## Mus musculus Gm4951 (Interferon-gamma-inducible GTPase Ifgga2 protein)

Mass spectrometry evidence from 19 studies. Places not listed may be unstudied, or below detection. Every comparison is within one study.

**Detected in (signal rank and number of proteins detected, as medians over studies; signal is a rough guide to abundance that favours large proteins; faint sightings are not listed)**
liver	rank 2300 of 6000 (17 studies, middle half 1700 to 2600)

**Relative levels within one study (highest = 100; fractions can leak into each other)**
liver 100, kidney 15, brain 12
liver 100, kidney 10, brain 10

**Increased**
bone marrow-derived macrophages differentiated in vitro with M-CSF from C57BL/6J mice | LPS (10 ng/ml, 24 h) vs untreated | 6.2× (n=4)
macrophages differentiated in culture from mouse Hoxb8 progenitors with M-CSF | LPS (100 ng/ml, 24 h) vs untrained | 7.4× (n=4)
macrophages differentiated in culture from mouse Hoxb8 progenitors with M-CSF | poly(I:C) (10 µg/ml, 24 h) vs untrained | 8× (n=4)

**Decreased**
bone marrow-derived macrophages differentiated in vitro with M-CSF from C57BL/6J mice | LPS plus dexamethasone vs LPS alone (24 h) | 1.6× (n=4)

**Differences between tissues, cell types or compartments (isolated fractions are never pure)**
Mus musculus | liver vs brain | 8.6× higher (n=2)
Mus musculus | liver vs brain | 10× higher (n=2)